Title: TPX2, microtubule nucleation factor (TPX2) in Gallus gallus [A0A8V0YGC2]

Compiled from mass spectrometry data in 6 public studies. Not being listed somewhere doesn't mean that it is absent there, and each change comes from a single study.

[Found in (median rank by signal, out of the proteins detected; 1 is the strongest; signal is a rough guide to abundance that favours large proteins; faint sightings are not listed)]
* DT40 cells | rank 540 of 5100 (2 studies, 330 to 760)
* bursa of Fabricius (Gallus gallus with Reticuloendotheliosis virus) | rank 1300 of 5600 (1 study)
* midbrain | rank 2700 of 5800 (1 study)
* chondrogenic micromass culture | rank 3500 of 5900 (1 study)

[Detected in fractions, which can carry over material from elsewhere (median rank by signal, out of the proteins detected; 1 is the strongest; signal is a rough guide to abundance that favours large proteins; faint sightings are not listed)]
* cultured cells, chromosome scaffold | rank 17 of 99 (1 study)
* DT40 cells, chromatin | rank 130 of 4200 (1 study)

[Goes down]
* day 15 vs day 1 of chondrogenic culture [chondrogenic micromass cultures from chicken embryonic limb bud chondroprogenitor cells]: quantified only in Day 1 (n=3)

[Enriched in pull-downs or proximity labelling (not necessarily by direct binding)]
* anti-GFP pull-down of PCM1-GFP vs IgG control pull-down [pull-downs of centriolar satellites from sucrose gradient fractions of chicken DT40 cells expressing PCM1-GFP]: 120× (n=5)
* anti-GFP pull-down of PCM1-GFP vs IgG control pull-down, in STIL knockout cells [pull-downs of centriolar satellites from sucrose gradient fractions of chicken STIL knockout DT40 cells expressing PCM1-GFP]: quantified only in anti-GFP PCM1 (n=4)